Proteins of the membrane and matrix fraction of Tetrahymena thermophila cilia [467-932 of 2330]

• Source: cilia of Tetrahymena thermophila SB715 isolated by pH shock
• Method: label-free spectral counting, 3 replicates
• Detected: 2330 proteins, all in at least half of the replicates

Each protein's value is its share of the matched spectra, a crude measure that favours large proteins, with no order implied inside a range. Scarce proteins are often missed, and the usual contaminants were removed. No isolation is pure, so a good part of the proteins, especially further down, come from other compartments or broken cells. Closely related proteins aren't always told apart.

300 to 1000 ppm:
• ACBD7
• ADF73
• AIMP1
• AK2-2
• AOS2
• ARMC9-2
• ARP3
• ARPC1A/B
• ARPC5
• BBC37
• BBS4
• BBS5
• CAMKK1/2
• CAPN-2
• CARS
• CASC1
• CCDC39
• CCDC40
• CCT4
• CCT5
• CCT6
• CCT7
• CDC2
• CDC42
• CDC55
• CFAP337B, Cilia- and flagella-associated protein 337 B
• CFAP36-2
• CFAP47-2
• CHDC2-1
• CIT1
• CMBL
• CMK2�
• COPS2
• COPS8
• CSN1
• CYC16
• DIC6
• DNAJ-1
• DNALI1-3
• DRH29
• DRP1
• DYH6
• EF1BL1
• EFhand-4
• EFhand-5
• EFhand-7
• ENO2
• FAA2�
• FAM166-2
• FARSB
• FTT1
• GRL1
• GRL4
• GST24
• GST38
• GST45
• GST57
• GST62
• HARS
• HSP60
• IFT20
• IGR2
• IQUB
• KIN1
• LMLN
• LRR4
• LSC2�
• MNS1
• MRNC20
• MRNC43
• MRNN09
• MRNN15
• MRNO21
• MRNO51
• NRK28
• NRK34
• NRK36
• NTP11
• PABC
• PFDN2-1
• PFDN5
• PGK1
• PKA
• PMPCB
• PPI16
• PPN1
• PSMA5
• RAB1B
• RAB1C
• RAB3A
• RAB57
• RAB58
• RAB62
• RAB6C
• RAB6D
• RABX33
• RAN1
• RIB43A
• RLI1
• RPL14
• RPL15
• RPL16
• RPL17
• RPL19
• RPL2
• RPL20
• RPL21
• RPL22
• RPL23
• RPL23A
• RPL26
• RPL29
• RPL32
• RPL35A
• RPL37A
• RPLP1
• RPS10
• RPS11
• RPS12
• RPS16
• RPS18
• RPS19
• RPS22
• RPS24
• RPS27
• RPS7
• RPS9
• RSP8-1
• RSPH14
• RSPH3-1
• RSPH3-2
• RSPH9
• SEC141
• SMprotein
• SOD1/3
• SOR3
• SOR4
• SPAG6
• SPEF1
• SQS1
• TTHERM_00006010, Kinase domain protein
• TTHERM_00006390, EF hand protein
• TTHERM_00011220, Kinase domain protein
• TTHERM_00013110, Importin-beta amine-terminal domain protein protein import into nucleus
• TTHERM_00013170, WD40 domain protein
• TTHERM_00013360, Ankyrin repeat protein
• TTHERM_00015980, CTP:phosphoethanolamine cytidylyltransferase (EC 2.7.7.14) phosphatidylethanolamine biosynthetic process
• TTHERM_00016520, Uncharacterized protein
• TTHERM_000268279, Antibiotic biosynthesis monooxygenase family protein
• TTHERM_000300119, Trichohyalin-plectin-homology domain-containing protein
• TTHERM_00030500, EF-hand domain-containing protein
• TTHERM_000339939, Ubiquitin-like Rad60 SUMO-like protein
• TTHERM_00035180, Acetoacetate decarboxylase, putative
• TTHERM_00037110, CRAL TRIO domain protein
• TTHERM_00038830, SNF7 family protein vacuolar transport
• TTHERM_00039210, Vesicle-fusing ATPase (EC 3.6.4.6) protein transport
• TTHERM_000441959, Sperm-tail PG-rich repeat protein
• TTHERM_00044960, Spindle pole protein, putative
• TTHERM_00044990, Fumarylacetoacetase (EC 3.7.1.2) (Fumarylacetoacetate hydrolase) L-phenylalanine catabolic process
• TTHERM_00047080, Succinate dehydrogenase [ubiquinone] flavoprotein subunit, mitochondrial (EC 1.3.5.1)" electron transport chain
• TTHERM_00047660, Thioredoxin glutathione reductase cell redox homeostasis
• TTHERM_00047700, Ubiquitinyl hydrolase 1 (EC 3.4.19.12) protein deubiquitination
• TTHERM_00049140, EF-hand protein
• TTHERM_00051770, Synaptobrevin vesicle-mediated transport
• TTHERM_00051840, Uncharacterized protein
• TTHERM_00051860, MIR domain protein
• TTHERM_00052420, Asparagine synthase (glutamine-hydrolyzing) (EC 6.3.5.4) asparagine biosynthetic process
• TTHERM_000530016, Uncharacterized protein
• TTHERM_000530149, Glycerol-3-phosphate dehydrogenase
• TTHERM_000530399, Cystatin domain protein
• TTHERM_00053930, Calmodulin-domain kinase
• TTHERM_00058260, Aldo/keto reductase family oxidoreductase
• TTHERM_00059190, EF hand protein
• TTHERM_00069300, Plasma-membrane choline transporter
• TTHERM_00069310, Uncharacterized protein
• TTHERM_00070820, von willebrand factor type A domain protein, putative
• TTHERM_000756448, Transmembrane protein, putative
• TTHERM_00077599, Zinc-binding alcohol dehydrogenase family protein
• TTHERM_000797949, Phospholipid-transporting ATPase (EC 7.6.2.1) phospholipid transport
• TTHERM_00079820, Centrosomal protein, putative" single strand break repair
• TTHERM_00082260, Dpy-30 motif protein
• TTHERM_00083740, Glycolipid transfer domain protein
• TTHERM_000849319, Transmembrane protein
• TTHERM_001020839, Plasma-membrane choline transporter
• TTHERM_00102740, Kinase domain protein
• TTHERM_00105030, Calcium-activated chloride channel protein
• TTHERM_00106820, Microtubule-associated protein Jupiter
• TTHERM_00112530, C2 domain protein
• TTHERM_00112800, Serine/threonine-protein phosphatase (EC 3.1.3.16)
• TTHERM_00112820, Uncharacterized protein
• TTHERM_00118610, ATP synthase subunit gamma
• TTHERM_00120980, Metallo-beta-lactamase family protein glutathione metabolic process
• TTHERM_00123750, PH domain protein
• TTHERM_00125340, CRAL TRIO domain protein
• TTHERM_00133500, Cytochrome C peroxidase response to oxidative stress
• TTHERM_00133580, Transmembrane protein, putative
• TTHERM_00138170, AmmeMemoRadiSam system protein B
• TTHERM_00138550, Uncharacterized protein
• TTHERM_00142420, Thioredoxin glutathione reductase cell redox homeostasis
• TTHERM_00143770, Inorganic diphosphatase (EC 3.6.1.1) phosphate-containing compound metabolic process
• TTHERM_00149859, Thioredoxin
• TTHERM_00149860, Protein phosphatase 2C containing protein
• TTHERM_00151190, E3 ubiquitin-protein ligase MYCBP2, putative
• TTHERM_00156700, SPFH domain/band 7 family protein
• TTHERM_00158040, Ran-binding protein 2, Ran-binding domain protein" intracellular transport
• TTHERM_00160800, FAD/FMN-binding family oxidoreductase
• TTHERM_00161260, V-type proton ATPase subunit H
• TTHERM_00185350, NEDD8-activating enzyme E1 catalytic subunit (EC 6.2.1.64) protein neddylation
• TTHERM_00185660, EF hand protein
• TTHERM_00185750, Serine/Threonine kinase domain protein
• TTHERM_00185910, Uncharacterized protein
• TTHERM_00187120, EF hand protein
• TTHERM_00190730, SPFH domain/band 7 family protein
• TTHERM_00190800, Choline/ethanolamine kinase
• TTHERM_00191160, Uncharacterized protein
• TTHERM_00191630, MFS transporter
• TTHERM_00194250, SNF7 family protein vacuolar transport
• TTHERM_00194370, Cation channel family protein
• TTHERM_00202900, Uncharacterized protein
• TTHERM_00205180, cAMP-dependent kinase, regulatory protein
• TTHERM_00218660, EF hand protein
• TTHERM_00218880, EF hand protein
• TTHERM_00220800, Uncharacterized protein
• TTHERM_00225860, C2 domain protein
• TTHERM_00227170, WD domain, G-beta repeat protein
• TTHERM_00227210, UMP-CMP kinase
• TTHERM_00241700, Iron-sulfur subunit of complex II (EC 1.3.5.1) tricarboxylic acid cycle
• TTHERM_00242430, Transmembrane protein
• TTHERM_00255620, Cyclic nucleotide-binding domain protein
• TTHERM_00266490, Nucleoside diphosphate kinase CTP biosynthetic process
• TTHERM_00266570, V-type proton ATPase subunit a
• TTHERM_00266610, E1-E2 ATPase family protein
• TTHERM_00283720, Uncharacterized protein
• TTHERM_00297200, Kinesin-like protein microtubule-based movement
• TTHERM_00299910, Uncharacterized protein
• TTHERM_00302050, Mapeg family protein
• TTHERM_00310560, Transmembrane protein, putative
• TTHERM_00312330, Opioid growth factor receptor
• TTHERM_00312690, Sel1 domain protein
• TTHERM_00312800, Uncharacterized protein
• TTHERM_00313090, Oxysterol-binding protein
• TTHERM_00313320, Dipeptidyl peptidase 3 (EC 3.4.14.4) (Dipeptidyl aminopeptidase III) (Dipeptidyl peptidase III)
• TTHERM_00322800, F-box only protein, putative" protein ubiquitination
• TTHERM_00327100, Serine/Threonine kinase domain protein
• TTHERM_00329700, Periplasmic copper-binding protein NosD
• TTHERM_00332150, Arrestin_N domain-containing protein
• TTHERM_00332160, Thioredoxin domain protein
• TTHERM_00333230, SPFH domain/band 7 family protein
• TTHERM_00335890, SNARE domain protein intracellular protein transport
• TTHERM_00338200, Aldo/keto reductase family oxidoreductase potassium ion transport
• TTHERM_00346410, Nucleoside diphosphate kinase (EC 2.7.4.6) CTP biosynthetic process
• TTHERM_00346450, Transmembrane protein
• TTHERM_00348440, EF hand protein
• TTHERM_00352220, Peptidase M1 family aminopeptidase
• TTHERM_00353450, Serine/Threonine kinase domain protein
• TTHERM_00354820, VHS/GAT domain protein, putative" intracellular protein transport
• TTHERM_00355370, Aspartyl aminopeptidase
• TTHERM_00355430, Uncharacterized protein
• TTHERM_00361740, Kinase domain protein
• TTHERM_00372410, Zinc-binding dehydrogenase family oxidoreductase
• TTHERM_00382330, Uncharacterized protein
• TTHERM_00389800, SNF7 family protein mitotic chromosome condensation
• TTHERM_00390040, Protein-synthesizing GTPase (EC 3.6.5.3)
• TTHERM_00392900, Uncharacterized protein
• TTHERM_00393090, Uncharacterized protein
• TTHERM_00405570, Transmembrane amino acid transporter protein
• TTHERM_00408760, Ubiquitin carboxyl-terminal hydrolase (EC 3.4.19.12) protein deubiquitination
• TTHERM_00410240, Uncharacterized protein
• TTHERM_00411830, Uncharacterized protein
• TTHERM_00418290, Phosphoserine transaminase (EC 2.6.1.52) L-serine biosynthetic process
• TTHERM_00420030, Phosphoenolpyruvate carboxykinase (ATP) (EC 4.1.1.49) gluconeogenesis
• TTHERM_00420720, Uncharacterized protein
• TTHERM_00420790, EF-hand pair protein
• TTHERM_00420939, Uncharacterized protein
• TTHERM_00420960, Uncharacterized protein
• TTHERM_00421090, Kinase domain protein
• TTHERM_00442140, Uncharacterized protein
• TTHERM_00444650, Serine/Threonine kinase domain protein
• TTHERM_00445980, Metallopeptidase family M24 protein
• TTHERM_00446240, Homogentisate 1,2-dioxygenase (EC 1.13.11.5) (Homogentisate oxygenase) (Homogentisic acid oxidase) (Homogentisicase)" L-phenylalanine catabolic process
• TTHERM_00446340, Eukaryotic aspartyl protease
• TTHERM_00448660, Kinase domain protein
• TTHERM_00448750, Uncharacterized protein
• TTHERM_00454060, Cation channel family protein
• TTHERM_00455540, Adenylate kinase nucleobase-containing compound metabolic process
• TTHERM_00456850, cAMP-dependent kinase, regulatory protein
• TTHERM_00459310, Universal stress family protein
• TTHERM_00471380, SPFH domain/band 7 family protein
• TTHERM_00471510, SNF7 family protein vacuolar transport
• TTHERM_00471920, Ubiquitin carboxyl-terminal hydrolase (EC 3.4.19.12) proteasome-mediated ubiquitin-dependent protein catabolic process
• TTHERM_00474970, 60S acidic ribosomal protein cytoplasmic translational elongation
• TTHERM_00476740, Uncharacterized protein
• TTHERM_00476840, MSP (Major sperm protein) domain protein
• TTHERM_00481270, AMMECR-like protein
• TTHERM_00492760, Uncharacterized protein
• TTHERM_00497310, Transmembrane protein, putative
• TTHERM_00497380, Zinc-binding dehydrogenase family oxidoreductase
• TTHERM_00498230, DOMON domain protein
• TTHERM_00499500, Uncharacterized protein
• TTHERM_00499590, Rhodanese-like domain protein
• TTHERM_00502380, Peptidase M16 inactive domain protein
• TTHERM_00502619, Multidrug resistance protein-like transporter family ABC domain protein
• TTHERM_00519810, Inositol-3-phosphate synthase (EC 5.5.1.4) inositol biosynthetic process
• TTHERM_00522810, Uncharacterized protein
• TTHERM_00523000, Serine/Threonine kinase domain protein
• TTHERM_00525130, Uncharacterized protein
• TTHERM_00526310, Aldo/keto reductase family oxidoreductase
• TTHERM_00530070, Uncharacterized protein
• TTHERM_00530750, Acetyltransferase component of pyruvate dehydrogenase complex (EC 2.3.1.12) pyruvate metabolic process
• TTHERM_00532030, Protein farnesyltransferase/geranylgeranyltransferase type-1 subunit alpha protein prenylation
• TTHERM_00532100, Transmembrane protein, putative
• TTHERM_00532470, MIR domain protein
• TTHERM_00532840, Ubiquitin-conjugating enzyme
• TTHERM_00535610, Transmembrane protein, putative
• TTHERM_00535700, FHA domain protein
• TTHERM_00537210, Transmembrane amino acid transporter protein
• TTHERM_00537220, Transmembrane amino acid transporter protein
• TTHERM_00538810, E2 ubiquitin-conjugating enzyme (EC 2.3.2.23)
• TTHERM_00540130, Uncharacterized protein
• TTHERM_00545830, MIR domain protein
• TTHERM_00557850, Uncharacterized protein
• TTHERM_00558230, ABC transporter family protein
• TTHERM_00565590, Ptype ATPase, putative
• TTHERM_00566680, 14-3-3 family protein 14-3-3 beta/zeta
• TTHERM_00571650, NmrA-like domain-containing protein
• TTHERM_00577270, Uncharacterized protein
• TTHERM_00584660, Calpain family cysteine protease
• TTHERM_00585230, Uncharacterized protein
• TTHERM_00585360, WD domain, G-beta repeat protein
• TTHERM_00621310, Uncharacterized protein
• TTHERM_00621410, Alpha-soluble NSF attachment protein intracellular protein transport
• TTHERM_00622710, Pyridine nucleotide-disulfide oxidoreductase
• TTHERM_00628710, Mannose-1-phosphate guanyltransferase beta biosynthetic process
• TTHERM_00637780, Transmembrane protein, putative
• TTHERM_00641119, RIB43A protein
• TTHERM_00647250, Merozoite surface protein, putative
• TTHERM_00647310, Serine/Threonine kinase domain protein
• TTHERM_00653840, Phosphodiesterase (EC 3.1.4.-) signal transduction
• TTHERM_00657480, Transmembrane protein, putative
• TTHERM_00658730, Cyclic nucleotide-monophosphate-binding domain protein
• TTHERM_00658930, Tetratricopeptide repeat protein
• TTHERM_00666680, Phospholipase a2 activating protein, putative
• TTHERM_00670209, Aminoacyl-tRNA hydrolase (EC 3.1.1.29)
• TTHERM_00670450, Ligand-effect modulator 3 LEM3 family protein
• TTHERM_00670910, Tetratricopeptide repeat protein
• TTHERM_00675680, Ankyrin domain protein
• TTHERM_00678170, Phosphoserine transaminase (EC 2.6.1.52) L-serine biosynthetic process
• TTHERM_00678220, NAD-dependent aldehyde dehydrogenase family protein
• TTHERM_00678300, Oxysterol-binding protein
• TTHERM_00678360, AMP-binding enzyme family protein
• TTHERM_00678600, Transmembrane amino acid transporter protein
• TTHERM_00681790, Uncharacterized protein
• TTHERM_00683080, Oxysterol-binding protein lipid transport
• TTHERM_00684770, Uncharacterized protein
• TTHERM_00688410, Uncharacterized protein
• TTHERM_00688570, Amine-terminal domain alanine racemase
• TTHERM_00689880, DOMON domain protein
• TTHERM_00691900, EF hand protein
• TTHERM_00691940, Dual-specificity kinase domain protein
• TTHERM_00713140, Translationally-controlled tumor-like protein
• TTHERM_00715730, Calpain family cysteine protease
• TTHERM_00716270, Scavenger mRNA decapping enzyme carboxy-term-binding protein
• TTHERM_00721790, Protein phosphatase 2C, putative
• TTHERM_00723030, Uncharacterized protein
• TTHERM_00725820, Uncharacterized protein
• TTHERM_00725990, Transmembrane protein, putative
• TTHERM_00726330, Tetratricopeptide repeat protein
• TTHERM_00726480, Serine/Threonine kinase domain protein
• TTHERM_00729250, NAD-dependent aldehyde dehydrogenase family protein
• TTHERM_00732510, Uncharacterized protein
• TTHERM_00752170, Uncharacterized protein
• TTHERM_00760600, Proline iminopeptidase (PIP) (EC 3.4.11.5) (Prolyl aminopeptidase)
• TTHERM_00762990, PhoD-like phosphatase
• TTHERM_00770670, ATP adenylyltransferase C-terminal domain-containing protein
• TTHERM_00773430, Uncharacterized protein
• TTHERM_00784430, F-actin-capping protein subunit beta actin cytoskeleton organization
• TTHERM_00787300, Uncharacterized protein
• TTHERM_00790590, Plant dual-specificity MAP kinase kinase family domain protein
• TTHERM_00790780, Thymidine phosphorylase (TP) (EC 2.4.2.4) (TdRPase) pyrimidine nucleobase metabolic process
• TTHERM_00804750, Serine/threonine-protein phosphatase (EC 3.1.3.16) calcineurin-mediated signaling
• TTHERM_00809400, NAD-dependent succinate-semialdehyde dehydrogenase
• TTHERM_00823910, C2 domain protein
• TTHERM_00840010, Uncharacterized protein
• TTHERM_00848090, Eukaryotic translation initiation factor 2 alpha subunit
• TTHERM_00849270, Glutaredoxin
• TTHERM_00849320, ADP-ribosylation factor(Arf)/Arf-like (Arl) small GTPase family protein intracellular protein transport
• TTHERM_00862740, Transporter family ABC domain protein
• TTHERM_00865310, Uncharacterized protein
• TTHERM_00895820, Uncharacterized protein
• TTHERM_00926990, Endoribonuclease L-PSP protein
• TTHERM_00927250, Oxidoreductase, short chain dehydrogenase/reductase family protein
• TTHERM_00933080, EF hand protein
• TTHERM_00941550, Transmembrane protein
• TTHERM_00971790, VHS domain-containing protein
• TTHERM_00977740, Uncharacterized protein
• TTHERM_00997500, MIR domain protein
• TTHERM_00997670, Inorganic diphosphatase (EC 3.6.1.1) phosphate-containing compound metabolic process
• TTHERM_01002890, Mov34/MPN/PAD-1 family protein
• TTHERM_01014620, ABC transporter family protein
• TTHERM_01018330, Fructose-bisphosphatase (EC 3.1.3.11) carbohydrate metabolic process
• TTHERM_01021920, Uncharacterized protein
• TTHERM_01052880, Calmodulin-domain kinase
• TTHERM_01076970, RIH domain protein
• TTHERM_01083050, Phospholipase/carboxylesterase family protein
• TTHERM_01085570, Small guanosine triphosphatase family Ras-related in brain (Rab) family protein
• TTHERM_01093710, SPFH domain/band 7 family protein
• TTHERM_01093750, Nuclear movement protein
• TTHERM_01099130, N-acetyltransferase domain-containing protein
• TTHERM_01113070, Rdx family protein
• TTHERM_01129710, Amine-terminal domain guanylate-binding protein
• TTHERM_01179780, Casein kinase I (EC 2.7.11.1)
• TTHERM_01207650, ODAD1 central coiled coil region domain-containing protein
• TTHERM_01222600, Thioredoxin glutathione reductase cell redox homeostasis
• TTHERM_01227740, Dioxygenase domain protein
• TTHERM_01284730, Oxalate/formate antiporter family transporter
• TTHERM_01345780, Serine/Threonine kinase domain protein
• TTHERM_01362500, IBR domain protein
• TTHERM_01394370, Protein kinase
• TTHERM_01528510, Uncharacterized protein
• TUB/TULP
• UCN2
• UCV2
• WRS1
• YARS

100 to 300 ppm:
• ANP32
• COPS6
• DAW1/PRPF4
• DSK2
• DYNLRB1
• LRRC51
• MCF3
• MYCBP
• PSMD2
• RAB11B
• RAB22
• RAB28
• RPS12[2]
• RPS25
• SAXO1/2
• SKP1
• TTHERM_000092809, LITAF-like zinc ribbon domain protein
• TTHERM_000279829, Glutathione peroxidase response to oxidative stress
• TTHERM_00056189, Transmembrane protein, putative
• TTHERM_00077460, Uncharacterized protein
• TTHERM_00125140, MIR domain protein
• TTHERM_00140940, Class I/II aminotransferase biosynthetic process
• TTHERM_00144860, SPFH domain/band 7 family protein
• TTHERM_00145260, Galactokinase galactose metabolic process
• TTHERM_00151390, ATP:guanido phosphotransferase, carboxy-terminal domain protein" phosphocreatine biosynthetic process
• TTHERM_00155600, Transmembrane protein
• TTHERM_00274500, Aldo/keto reductase family oxidoreductase
• TTHERM_00295120, Vacuolar protein sorting-associated protein 35 "protein transport
• TTHERM_00297199, Serine/Threonine kinase family protein
• TTHERM_00444710, Uncharacterized protein
• TTHERM_00459290, Uncharacterized protein
• TTHERM_00474520, Transmembrane protein, putative
• TTHERM_00492780, Hypoxanthine phosphoribosyltransferase (EC 2.4.2.8) IMP salvage
• TTHERM_00497320, Uncharacterized protein
• TTHERM_00527290, 3-beta hydroxysteroid dehydrogenase/isomerase family protein steroid biosynthetic process
• TTHERM_00535830, ADP-ribosylation factor(Arf)/Arf-like (ARL) small GTPase family protein
• TTHERM_00657390, Ankyrin repeat protein
• TTHERM_00727630, Adenylate kinase
• TTHERM_01014440, Uncharacterized protein
• TTHERM_01075630, Calcium-dependent kinase
• TTHERM_01082880, Chromosome condensation regulator RCC1 repeat protein
• TTHERM_01276340, Uncharacterized protein